## IAH1, Isoamyl acetate-hydrolyzing esterase in Saccharomyces cerevisiae

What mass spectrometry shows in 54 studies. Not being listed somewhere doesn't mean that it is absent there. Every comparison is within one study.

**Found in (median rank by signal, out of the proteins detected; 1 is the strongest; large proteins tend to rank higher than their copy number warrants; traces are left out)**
• meiotic cells	#1200 of 2600 (1 study)
• cultured cells	#1800 of 3600 (50 studies, middle half 1400 to 2100)
• colonies	#1700 of 2500 (1 study)

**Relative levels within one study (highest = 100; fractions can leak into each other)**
• fractions of cultured cells: cytosol 100, 3,000 g pellet 19, 12,000 g pellet 18, 6,000 g pellet 14, down to 24,000 g pellet 12

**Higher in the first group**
• Saccharomyces cerevisiae cells grown in synthetic complete glucose medium | ups1Δ vs wild type | 2x (n=4)
• chromatin fraction of alpha-factor G1-arrested Saccharomyces cerevisiae cells | Zeocin vs untreated, in wild-type cells | 1.4x (n=3)
• Saccharomyces cerevisiae anchor-away strain cells | 42 °C for 30 min vs 25 °C, control strain | 3.7x (n=3)
• haploid Saccharomyces cerevisiae cells grown in SCD medium | prior heat shock vs no heat shock, 1 h glucose starvation | 1.9x (n=4)

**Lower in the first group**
• Saccharomyces cerevisiae cells | 42 °C for 60 min vs 25 °C, Hsf1-depleted Msn2/4-deleted cells | 3.8x (n=3)
• Saccharomyces cerevisiae BY4741 yeast cells | GC7 vs no GC7, both in spe1 deletion under 6 h nitrogen starvation | 2.2x (n=4)